## Os10g0415600 – Acylamino-acid-releasing enzyme 1 in Oryza sativa

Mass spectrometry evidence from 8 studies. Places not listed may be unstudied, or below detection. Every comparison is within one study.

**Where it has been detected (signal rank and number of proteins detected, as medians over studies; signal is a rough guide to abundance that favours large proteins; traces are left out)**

leaf (Oryza sativa with Magnaporthe oryzae) | no. 170 of 2300 (1 study)
seedling | no. 420 of 4200 (1 study)
leaf | no. 480 of 4500 (6 studies, 180 to 1200)
shoot (Oryza sativa with Rhizoctonia solani) | no. 870 of 4300 (1 study)
shoot | no. 980 of 4300 (1 study)
seed | no. 2900 of 6000 (1 study)

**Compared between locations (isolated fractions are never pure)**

seed vs leaf [Oryza sativa]: 3.2× lower (n=3)